# Patellin-4 (PATL4), Arabidopsis thaliana [Q94C59]

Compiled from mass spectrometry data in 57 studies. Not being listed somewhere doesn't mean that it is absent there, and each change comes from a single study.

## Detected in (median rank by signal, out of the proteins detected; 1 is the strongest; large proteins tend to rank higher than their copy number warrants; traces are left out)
- cell suspension culture: no. 700 of 4800 (1 study)
- root: no. 780 of 5700 (6 studies, 410 to 2300)
- leaf epidermis (Arabidopsis thaliana with Fusarium graminearum): no. 810 of 3600 (1 study)
- seedling: no. 1100 of 4300 (17 studies, middle half 780 to 1200)
- leaf epidermis: no. 1200 of 3700 (1 study)
- shoot: no. 1300 of 4400 (5 studies, 550 to 3200)
- leaf: no. 1100 of 2700 (12 studies, middle half 920 to 1100)
- cultured cells: no. 1400 of 3500 (3 studies, 860 to 2400)
- rosette: no. 1400 of 3100 (4 studies, 500 to 3100)
- whole plant: no. 1700 of 4600 (5 studies, 860 to 3900)
- mature pollen: no. 1800 of 3700 (1 study)
- seedling (Arabidopsis thaliana with Actinacidiphila cocklensis): no. 1600 of 2400 (1 study)
- seed: no. 4400 of 7800 (1 study)

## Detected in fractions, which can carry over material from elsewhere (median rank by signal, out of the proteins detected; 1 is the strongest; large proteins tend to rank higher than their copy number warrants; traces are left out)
- cell suspension culture, soluble fraction: no. 420 of 6000 (1 study)
- hypocotyl, cytosol: no. 530 of 2900 (1 study)
- cotyledon, soluble fraction: no. 440 of 1800 (1 study)
- root, plasma membrane: no. 790 of 4800 (1 study)

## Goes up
- phosphate vs phosphate-starved [Arabidopsis thaliana suspension cell cultures]: 3-fold (n=4)
- phosphite vs phosphate-starved [Arabidopsis thaliana suspension cell cultures]: 2.3-fold (n=4)

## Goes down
- ciaf1-1 mutant vs wild type Col-0 [leaves of mature rosette of Arabidopsis thaliana]: 1.3-fold (n=2)
- pNHP2 line vs wild type [leaves of 28-day-old Arabidopsis thaliana plants]: 2.9-fold (n=3)
- 72 h white light vs 0 h (etiolated) [whole seedlings of Arabidopsis thaliana Col-0 grown 3 days in the dark]: 1.7-fold (n=3)
- 96 h white light vs 0 h (etiolated) [whole seedlings of Arabidopsis thaliana Col-0 grown 3 days in the dark]: 1.6-fold (n=3)